## Rattus norvegicus Kat14 (Cysteine-rich protein 2-binding protein)

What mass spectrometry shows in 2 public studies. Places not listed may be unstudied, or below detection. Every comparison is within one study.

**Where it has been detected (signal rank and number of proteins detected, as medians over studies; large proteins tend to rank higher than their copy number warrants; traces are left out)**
- heart primordium: #4400 of 7200 (1 study)
- INS-1E cells: #5900 of 10000 (1 study)

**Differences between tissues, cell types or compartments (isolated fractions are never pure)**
- Rattus norvegicus INS-1E cells; membrane fraction vs total lysate: 1.7× higher (n=3)
- Rattus norvegicus INS-1E cells; nucleus vs total lysate: 2.2× higher (n=3)